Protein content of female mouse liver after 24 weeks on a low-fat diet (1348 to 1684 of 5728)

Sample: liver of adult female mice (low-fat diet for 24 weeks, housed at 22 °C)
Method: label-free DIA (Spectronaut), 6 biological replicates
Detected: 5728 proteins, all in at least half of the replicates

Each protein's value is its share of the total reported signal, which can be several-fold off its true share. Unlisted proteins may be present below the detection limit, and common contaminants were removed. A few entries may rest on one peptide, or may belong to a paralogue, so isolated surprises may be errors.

Heterochromatin protein 1-binding protein 3 (Hp1bp3): 62 ppm; Kynurenine formamidase (Afmid): 62 ppm; Ig gamma-1 chain C region secreted form (Ighg1): 62 ppm; RNA binding motif protein, X-linked-like-1 (Rbmxl1): 62 ppm; Dynamin-2 (Dnm2): 62 ppm; Ankyrin repeat and IBR domain-containing protein 1 (Ankib1): 62 ppm; Bcl-2-like protein 13 (Bcl2l13): 62 ppm; NADH dehydrogenase [ubiquinone] 1 beta subcomplex subunit 9 (Ndufb9): 62 ppm; Ras-related protein Rab-5B (Rab5b): 62 ppm; CCHC-type zinc finger nucleic acid binding protein (Cnbp): 62 ppm; Integrin beta-1 (Itgb1): 62 ppm; Protein RER1 (Rer1): 62 ppm; Acyl-CoA-binding domain-containing protein 5 (Acbd5): 62 ppm; U1 small nuclear ribonucleoprotein A (Snrpa): 61 ppm; Nucleobindin-1 (Nucb1): 61 ppm; Calpain small subunit 1 (Capns1): 61 ppm; Signal peptidase complex catalytic subunit SEC11A (Sec11a): 61 ppm; Src substrate cortactin (Cttn): 61 ppm; DnaJ homolog subfamily A member 3, mitochondrial (Dnaja3): 61 ppm; Retinol-binding protein 4 (Rbp4): 61 ppm; Programmed cell death 6-interacting protein (Pdcd6ip): 61 ppm; Serine/arginine-rich splicing factor 1 (Srsf1): 61 ppm; NADH dehydrogenase [ubiquinone] 1 beta subcomplex subunit 7 (Ndufb7): 61 ppm; Density-regulated protein (Denr): 61 ppm; Leukotriene-B4 omega-hydroxylase 3 (Cyp4f14): 61 ppm; Eukaryotic peptide chain release factor GTP-binding subunit ERF3A (Gspt1): 61 ppm; Immunity-related GTPase family M protein 1 (Irgm1): 60 ppm; Major urinary protein 2 (Mup2): 60 ppm.
Regulator of nonsense transcripts 1 (Upf1): 60 ppm; Septin-2 (Septin2): 60 ppm; Proteasomal ubiquitin receptor ADRM1 (Adrm1): 60 ppm; Glucosamine-6-phosphate deaminase 1 (Gnpda1): 60 ppm; Meckelin (Tmem67): 60 ppm; MRG/MORF4L-binding protein (Mrgbp): 59 ppm; Eukaryotic translation initiation factor 3 subunit B (Eif3b): 59 ppm; Solute carrier family 22 member 27 (Slc22a27): 59 ppm; 2-Hydroxyacid oxidase 1 (Hao1): 59 ppm; Coatomer subunit gamma-1 (Copg1): 59 ppm; Dynein light chain 2, cytoplasmic (Dynll2): 59 ppm; Enoyl-[acyl-carrier-protein] reductase, mitochondrial (Mecr): 59 ppm; Aminopeptidase B (Rnpep): 59 ppm; Eukaryotic translation initiation factor 3 subunit I (Eif3i): 59 ppm; S-adenosylmethionine synthase isoform type-2 (Mat2a): 59 ppm; [Pyruvate dehydrogenase (acetyl-transferring)] kinase isozyme 4, mitochondrial (Pdk4): 59 ppm; Mitochondrial proton/calcium exchanger protein (Letm1): 58 ppm; Histidine--tRNA ligase, cytoplasmic (Hars1): 58 ppm; Dynactin subunit 2 (Dctn2): 58 ppm; Serine--tRNA ligase, cytoplasmic (Sars1): 58 ppm; General vesicular transport factor p115 (Uso1): 58 ppm; Fermitin family homolog 2 (Fermt2): 58 ppm; Phosphatidylcholine translocator ABCB4 (Abcb4): 58 ppm; RNA transcription, translation and transport factor protein (RTRAF): 58 ppm; Thioredoxin domain-containing protein 17 (Txndc17): 58 ppm; Eukaryotic initiation factor 4A-III (Eif4a3): 58 ppm; Heterogeneous nuclear ribonucleoprotein A0 (Hnrnpa0): 58 ppm; Nuclear migration protein nudC (Nudc): 58 ppm.
Cytochrome b (Mt-Cyb): 58 ppm; Ubiquitin thioesterase OTUB1 (Otub1): 58 ppm; Clathrin light chain A (Clta): 58 ppm; Serine/threonine-protein kinase LMTK2 (Lmtk2): 58 ppm; Methionine adenosyltransferase 2 subunit beta (Mat2b): 58 ppm; Vacuolar protein-sorting-associated protein 25 (Vps25): 58 ppm; Cell cycle control protein 50A (Tmem30a): 58 ppm; Glycine--tRNA ligase (Gars1): 58 ppm; NADPH:adrenodoxin oxidoreductase, mitochondrial (Fdxr): 58 ppm; Small ubiquitin-related modifier 3 (Sumo3): 57 ppm; NAD(P)H dehydrogenase [quinone] 1 (Nqo1): 57 ppm; Transmembrane 9 superfamily member 3 (Tm9sf3): 57 ppm; Bleomycin hydrolase (Blmh): 57 ppm; Acyl-coenzyme A synthetase ACSM3, mitochondrial (Acsm3): 57 ppm; Tryptophan 2,3-dioxygenase (Tdo2): 57 ppm; Matrix metalloproteinase-14 (Mmp14): 57 ppm; Biliverdin reductase A (Blvra): 57 ppm; Signal peptidase complex subunit 3 (Spcs3): 57 ppm; Synaptojanin-2-binding protein (Synj2bp): 57 ppm; Cytochrome P450 2D9 (Cyp2d9): 57 ppm; Scaffold protein ILK (Ilk): 57 ppm; Aminoacyl tRNA synthase complex-interacting multifunctional protein 2 (Aimp2): 56 ppm; Scavenger receptor class B member 1 (Scarb1): 56 ppm; Polypyrimidine tract-binding protein 3 (Ptbp3): 56 ppm; Putative adenosylhomocysteinase 3 (Ahcyl2): 56 ppm; Ubiquitin-fold modifier 1 (Ufm1): 56 ppm; ATP-binding cassette sub-family E member 1 (Abce1): 56 ppm; Protein furry homolog (Fry): 56 ppm.
Spermidine synthase (Srm): 56 ppm; Uridine 5'-monophosphate synthase (Umps): 56 ppm; Active regulator of SIRT1 (Rps19bp1): 56 ppm; Eukaryotic translation initiation factor 3 subunit F (Eif3f): 56 ppm; Mannose-binding protein C (Mbl2): 56 ppm; Cyclin-dependent kinase 2 (Cdk2): 56 ppm; Phosphoenolpyruvate carboxykinase, cytosolic [GTP] (Pck1): 56 ppm; Non-histone chromosomal protein HMG-17 (Hmgn2): 56 ppm; Aminoacyl tRNA synthase complex-interacting multifunctional protein 1 (Aimp1): 56 ppm; Claudin-3 (Cldn3): 56 ppm; Acyl-CoA 6-desaturase (Fads2): 56 ppm; Aminopeptidase N (Anpep): 56 ppm; 2-amino-3-ketobutyrate coenzyme A ligase, mitochondrial (Gcat): 56 ppm; Serine/threonine-protein kinase MRCK alpha (Cdc42bpa): 55 ppm; Collagen alpha-1(IV) chain (Col4a1): 55 ppm; Threonine--tRNA ligase 2, cytoplasmic (Tars3): 55 ppm; Activated RNA polymerase II transcriptional coactivator p15 (Sub1): 55 ppm; Mannosyl-oligosaccharide 1,2-alpha-mannosidase IA (Man1a1): 55 ppm; Protein FAM210A (Fam210a): 55 ppm; Transmembrane protein 254 (Tmem254): 55 ppm; cAMP-dependent protein kinase catalytic subunit beta (Prkacb): 55 ppm; Acetyl-CoA carboxylase 2 (Acacb): 55 ppm; Acireductone dioxygenase (Adi1): 55 ppm; Kinesin-like protein KIF21B (Kif21b): 55 ppm; Calpain-2 catalytic subunit (Capn2): 55 ppm; Pyrroline-5-carboxylate reductase 3 (Pycr3): 55 ppm; Protein kinase C and casein kinase substrate in neurons protein 2 (Pacsin2): 55 ppm; LRP chaperone MESD (Mesd): 55 ppm.
Msx2-interacting protein (Spen): 55 ppm; Nuclear transport factor 2 (Nutf2): 55 ppm; NHS-like protein 1 (Nhsl1): 55 ppm; Hepatoma-derived growth factor-related protein 2 (Hdgfl2): 54 ppm; ATP-dependent RNA helicase DDX39A (Ddx39a): 54 ppm; Acyl-coenzyme A diphosphatase NUDT19 (Nudt19): 54 ppm; EF-hand domain-containing protein D2 (Efhd2): 54 ppm; Isocitrate dehydrogenase [NAD] subunit alpha, mitochondrial (Idh3a): 54 ppm; Derlin-2 (Derl2): 54 ppm; Choline-phosphate cytidylyltransferase A (Pcyt1a): 54 ppm; Sulfotransferase 1B1 (Sult1b1): 54 ppm; Ribosome maturation protein SBDS (Sbds): 54 ppm; Chloride intracellular channel protein 5 (Clic5): 54 ppm; Mitogen-activated protein kinase 1 (Mapk1): 54 ppm; Galectin-3-binding protein (Lgals3bp): 54 ppm; Sigma non-opioid intracellular receptor 1 (Sigmar1): 54 ppm; SPRY domain-containing protein 4 (Spryd4): 53 ppm; Oxaloacetate tautomerase Fahd2a, mitochondrial (Fahd2a): 53 ppm; ATP-binding cassette sub-family C member 6 (Abcc6): 53 ppm; Lysine-specific demethylase 5A (Kdm5a): 53 ppm; ATPase GET3 (Get3): 53 ppm; Mitochondrial coenzyme A transporter SLC25A42 (Slc25a42): 53 ppm; Peroxisomal membrane protein 11A (Pex11a): 53 ppm; 26S proteasome non-ATPase regulatory subunit 14 (Psmd14): 53 ppm; ADP-ribosylation factor GTPase-activating protein 2 (Arfgap2): 53 ppm; Interleukin-1 receptor type 1 (Il1r1): 53 ppm; 26S proteasome non-ATPase regulatory subunit 3 (Psmd3): 53 ppm; Thyroid hormone receptor-associated protein 3 (Thrap3): 53 ppm.
Annexin A11 (Anxa11): 53 ppm; 2-oxo-4-hydroxy-4-carboxy-5-ureidoimidazoline decarboxylase (Urad): 53 ppm; Plectin (Plec): 52 ppm; CCR4-NOT transcription complex subunit 3 (Cnot3): 52 ppm; Vitamin K-dependent gamma-carboxylase (Ggcx): 52 ppm; DnaJ homolog subfamily C member 11 (Dnajc11): 52 ppm; Mitochondrial inner membrane m-AAA protease component AFG3L2 (Afg3l2): 52 ppm; E3 ubiquitin-protein ligase CBL (Cbl): 52 ppm; Charged multivesicular body protein 2a (Chmp2a): 52 ppm; ATP-dependent clpX-like chaperone, mitochondrial (Clpx): 52 ppm; Gamma-interferon-inducible lysosomal thiol reductase (Ifi30): 52 ppm; Histone H1.1 (H1-1): 52 ppm; von Willebrand factor A domain-containing protein 5A (Vwa5a): 52 ppm; Phytanoyl-CoA dioxygenase domain-containing protein 1 (Phyhd1): 52 ppm; Inosine triphosphate pyrophosphatase (Itpa): 51 ppm; Mannose-binding protein A (Mbl1): 51 ppm; Small nuclear ribonucleoprotein Sm D2 (Snrpd2): 51 ppm; Acyl-coenzyme A thioesterase 2, mitochondrial (Acot2): 51 ppm; Complement factor H (Cfh): 51 ppm; Ubiquitin carboxyl-terminal hydrolase isozyme L3 (Uchl3): 51 ppm; Eukaryotic translation initiation factor 5 (Eif5): 51 ppm; Vacuolar protein sorting-associated protein 29 (Vps29): 51 ppm; Calcyclin-binding protein (Cacybp): 51 ppm; Alpha-parvin (Parva): 51 ppm; Barrier-to-autointegration factor (Banf1): 51 ppm; ATP-binding cassette sub-family C member 2 (Abcc2): 51 ppm; Eukaryotic translation initiation factor 5B (Eif5b): 51 ppm; Probable aminopeptidase NPEPL1 (Npepl1): 51 ppm.
Heterogeneous nuclear ribonucleoprotein H2 (Hnrnph2): 51 ppm; Ras suppressor protein 1 (Rsu1): 51 ppm; Serine/arginine-rich splicing factor 6 (Srsf6): 51 ppm; U6 snRNA-associated Sm-like protein LSm4 (Lsm4): 51 ppm; Ran-specific GTPase-activating protein (Ranbp1): 51 ppm; Ras-related protein Rab-2A (Rab2a): 50 ppm; Thiopurine S-methyltransferase (Tpmt): 50 ppm; Sulfotransferase 1E1 (Sult1e1): 50 ppm; Xaa-Pro dipeptidase (Pepd): 50 ppm; Dimethylaniline monooxygenase [N-oxide-forming] 2 (Fmo2): 50 ppm; Heme-binding protein 1 (Hebp1): 50 ppm; Solute carrier organic anion transporter family member 2B1 (Slco2b1): 50 ppm; Filamin-C (Flnc): 50 ppm; Neurofibromin (Nf1): 50 ppm; Malonate--CoA ligase ACSF3, mitochondrial (Acsf3): 50 ppm; Alpha-centractin (Actr1a): 50 ppm; Polymerase delta-interacting protein 2 (Poldip2): 50 ppm; NADH-ubiquinone oxidoreductase chain 1 (Mtnd1): 50 ppm; Metaxin-2 (Mtx2): 50 ppm; DNA-dependent protein kinase catalytic subunit (Prkdc): 50 ppm; Sorting nexin-2 (Snx2): 50 ppm; Ganglioside GM2 activator (Gm2a): 50 ppm; Pericentrin (Pcnt): 50 ppm; Far upstream element-binding protein 1 (Fubp1): 50 ppm; V-type proton ATPase subunit E 1 (Atp6v1e1): 50 ppm; Guanine nucleotide-exchange factor SEC12 (Preb): 50 ppm; Myosin light chain 1/3, skeletal muscle isoform (Myl1): 49 ppm; Non-selective voltage-gated ion channel VDAC3 (Vdac3): 49 ppm.
ER membrane protein complex subunit 1 (Emc1): 49 ppm; Beta-ureidopropionase (Upb1): 49 ppm; Actin-related protein 2/3 complex subunit 3 (Arpc3): 49 ppm; Probable ATP-dependent RNA helicase DDX6 (Ddx6): 49 ppm; Cathepsin S (Ctss): 49 ppm; Programmed cell death protein 6 (Pdcd6): 49 ppm; Sec1 family domain-containing protein 1 (Scfd1): 49 ppm; 7-alpha-hydroxycholest-4-en-3-one 12-alpha-hydroxylase (Cyp8b1): 49 ppm; Quinone oxidoreductase-like protein 2 (Cryzl2): 49 ppm; Kinesin-like protein KIF3B (Kif3b): 48 ppm; Heterogeneous nuclear ribonucleoprotein Q (Syncrip): 48 ppm; ATP-dependent RNA helicase A (Dhx9): 48 ppm; Dual specificity protein phosphatase 3 (Dusp3): 48 ppm; Aquaporin-9 (Aqp9): 48 ppm; Proteasome subunit beta type-10 (Psmb10): 48 ppm; Retinoblastoma-like protein 1 (Rbl1): 48 ppm; Lupus La protein homolog (Ssb): 48 ppm; Phosphatidylinositol transfer protein beta isoform (Pitpnb): 48 ppm; GTP cyclohydrolase 1 (Gch1): 48 ppm; Decorin (Dcn): 48 ppm; Unconventional myosin-Ib (Myo1b): 48 ppm; Heat shock 70 kDa protein 4L (Hspa4l): 48 ppm; Presequence protease, mitochondrial (Pitrm1): 48 ppm; 5'(3')-deoxyribonucleotidase, cytosolic type (Nt5c): 48 ppm; Major urinary protein 1 (Mup1): 47 ppm; FAD-linked sulfhydryl oxidase ALR (Gfer): 47 ppm; AP-2 complex subunit alpha-1 (Ap2a1): 47 ppm; Sorting nexin-9 (Snx9): 47 ppm.
Endothelial differentiation-related factor 1 (Edf1): 47 ppm; 26S proteasome non-ATPase regulatory subunit 12 (Psmd12): 47 ppm; Protein S100-A10 (S100a10): 47 ppm; Bifunctional heparan sulfate N-deacetylase/N-sulfotransferase 1 (Ndst1): 47 ppm; Mitotic spindle assembly checkpoint protein MAD1 (Mad1l1): 47 ppm; Cysteine and glycine-rich protein 1 (Csrp1): 47 ppm; Proteasome subunit beta type-3 (Psmb3): 47 ppm; Complement factor B (Cfb): 47 ppm; Eukaryotic translation initiation factor 2 subunit 3, X-linked (Eif2s3x): 47 ppm; Transcription factor BTF3 (Btf3): 47 ppm; Catenin beta-1 (Ctnnb1): 47 ppm; Tripeptidyl-peptidase 1 (Tpp1): 47 ppm; L-2-hydroxyglutarate dehydrogenase, mitochondrial (L2hgdh): 47 ppm; Acyl-CoA desaturase 1 (Scd1): 47 ppm; Eukaryotic translation initiation factor 2 subunit 2 (Eif2s2): 47 ppm; Protein O-mannosyl-transferase TMTC3 (Tmtc3): 46 ppm; Signal peptide peptidase (Hm13): 46 ppm; Elongation factor G, mitochondrial (Gfm1): 46 ppm; Methylthioribose-1-phosphate isomerase (Mri1): 46 ppm; THO complex subunit 4 (Alyref): 46 ppm; Gamma-tubulin complex component 2 (Tubgcp2): 46 ppm; 3-oxoacyl-[acyl-carrier-protein] synthase, mitochondrial (Oxsm): 46 ppm; Glucose-6-phosphatase catalytic subunit 1 (G6pc1): 46 ppm; Perilipin-3 (Plin3): 46 ppm; RNA polymerase II-associated protein 1 (Rpap1): 46 ppm; Hydroxymethylglutaryl-CoA synthase, cytoplasmic (Hmgcs1): 46 ppm; LYR motif-containing protein 4 (Lyrm4): 46 ppm; Low affinity immunoglobulin gamma Fc region receptor II (Fcgr2): 46 ppm.
E3 UFM1-protein ligase 1 (Ufl1): 45 ppm; Ras-related protein Rab-10 (Rab10): 45 ppm; U3 small nucleolar RNA-associated protein 14 homolog B (Utp14b): 45 ppm; Peroxisomal biogenesis factor 19 (Pex19): 45 ppm; Protein lin-7 homolog A (Lin7a): 45 ppm; ATP-dependent 6-phosphofructokinase, muscle type (Pfkm): 45 ppm; Thioredoxin domain-containing protein 12 (Txndc12): 45 ppm; DEP domain-containing mTOR-interacting protein (Deptor): 45 ppm; Aldehyde oxidase 1 (Aox1): 45 ppm; BTB/POZ domain-containing protein KCTD12 (Kctd12): 45 ppm; Protein SCO1 homolog, mitochondrial (Sco1): 45 ppm; Muscleblind-like protein 1 (Mbnl1): 45 ppm; High mobility group nucleosome-binding domain-containing protein 5 (Hmgn5): 45 ppm; Proteasome subunit beta type-9 (Psmb9): 45 ppm; CDGSH iron-sulfur domain-containing protein 3, mitochondrial (Cisd3): 45 ppm; Arf-GAP with Rho-GAP domain, ANK repeat and PH domain-containing protein 3 (Arap3): 45 ppm; Testis-expressed protein 2 (Tex2): 44 ppm; Carboxypeptidase Q (Cpq): 44 ppm; Dynamin-1-like protein (Dnm1l): 44 ppm; Tyrosine--tRNA ligase, cytoplasmic (Yars1): 44 ppm; Histone-lysine N-methyltransferase 2B (Kmt2b): 44 ppm; BOS complex subunit NCLN (Ncln): 44 ppm; Rho-related GTP-binding protein RhoG (Rhog): 44 ppm; Protein phosphatase 1 regulatory subunit 7 (Ppp1r7): 44 ppm; Deoxynucleoside triphosphate triphosphohydrolase SAMHD1 (Samhd1): 44 ppm; Signal transducer and activator of transcription 1 (Stat1): 44 ppm; Succinyl-CoA:glutarate CoA-transferase (Sugct): 44 ppm; Aspartyl/asparaginyl beta-hydroxylase (Asph): 44 ppm.
Cytochrome P450 3A25 (Cyp3a25): 44 ppm; Retinol-binding protein 1 (Rbp1): 44 ppm; Dipeptidyl peptidase 2 (Dpp7): 44 ppm; AP-2 complex subunit alpha-2 (Ap2a2): 44 ppm; E3 ubiquitin-protein ligase NEDD4 (Nedd4): 44 ppm; Ubiquilin-1 (Ubqln1): 44 ppm; Nucleosome assembly protein 1-like 1 (Nap1l1): 44 ppm; Carbonic anhydrase 1 (Ca1): 44 ppm; Copper chaperone for superoxide dismutase (Ccs): 43 ppm; Small glutamine-rich tetratricopeptide repeat-containing protein alpha (Sgta): 43 ppm; Cytochrome c oxidase subunit 6A1, mitochondrial (Cox6a1): 43 ppm; SEC23-interacting protein (Sec23ip): 43 ppm; Sigma intracellular receptor 2 (Tmem97): 43 ppm; V-type proton ATPase subunit d 1 (Atp6v0d1): 43 ppm; Translationally-controlled tumor protein (Tpt1): 43 ppm; High mobility group protein HMG-I/HMG-Y (Hmga1): 43 ppm; Voltage-gated monoatomic cation channel TMEM109 (Tmem109): 43 ppm; Synaptic vesicle membrane protein VAT-1 homolog (Vat1): 43 ppm; Tapasin (Tapbp): 43 ppm; Cingulin (Cgn): 43 ppm; Procollagen galactosyltransferase 1 (Colgalt1): 43 ppm; Peroxiredoxin-like 2A (Prxl2a): 43 ppm; Bifunctional purine biosynthesis protein ATIC (Atic): 43 ppm; 1,5-anhydro-D-fructose reductase (Akr1e2): 43 ppm; Single-stranded DNA-binding protein, mitochondrial (Ssbp1): 43 ppm; Haloacid dehalogenase-like hydrolase domain-containing protein 2 (Hdhd2): 43 ppm; Protein phosphatase 1A (Ppm1a): 42 ppm; Carbonic anhydrase 14 (Ca14): 42 ppm.
Eukaryotic translation initiation factor 3 subunit D (Eif3d): 42 ppm; Eukaryotic translation initiation factor 2A (Eif2a): 42 ppm; Transport and Golgi organization protein 1 homolog (Mia3): 42 ppm; O-phosphoseryl-tRNA(Sec) selenium transferase (Sepsecs): 42 ppm; Nucleotide sugar transporter SLC35D1 (Slc35d1): 42 ppm; Atlastin-2 (Atl2): 42 ppm; Uroporphyrinogen decarboxylase (Urod): 42 ppm; A-kinase anchor protein 9 (Akap9): 42 ppm; Rab GDP dissociation inhibitor alpha (Gdi1): 42 ppm; HEAT repeat-containing protein 5B (Heatr5b): 42 ppm; Intracellular hyaluronan-binding protein 4 (Habp4): 42 ppm; Pyruvate dehydrogenase protein X component, mitochondrial (Pdhx): 42 ppm; Thioredoxin-related transmembrane protein 1 (Tmx1): 42 ppm; Lamin-B2 (Lmnb2): 42 ppm; Heat shock protein beta-8 (Hspb8): 42 ppm; Nesprin-1 (Syne1): 42 ppm; MYG1 exonuclease (Myg1): 42 ppm; Stomatin-like protein 2, mitochondrial (Stoml2): 42 ppm; Arginine and glutamate-rich protein 1 (Arglu1): 42 ppm; Protein S100-A9 (S100a9): 41 ppm; 26S proteasome non-ATPase regulatory subunit 5 (Psmd5): 41 ppm; Microtubule-associated protein 4 (Map4): 41 ppm; Translocation protein SEC63 homolog (Sec63): 41 ppm; Bridge-like lipid transfer protein family member 2 (Bltp2): 41 ppm; NADPH-dependent 3-demethoxyubiquinone 3-hydroxylase, mitochondrial (Coq7): 41 ppm; Annexin A1 (Anxa1): 41 ppm; GRIP and coiled-coil domain-containing protein 2 (Gcc2): 41 ppm; Protein mago nashi homolog (Magoh): 41 ppm.
Ubiquinone biosynthesis monooxygenase COQ6, mitochondrial (Coq6): 41 ppm.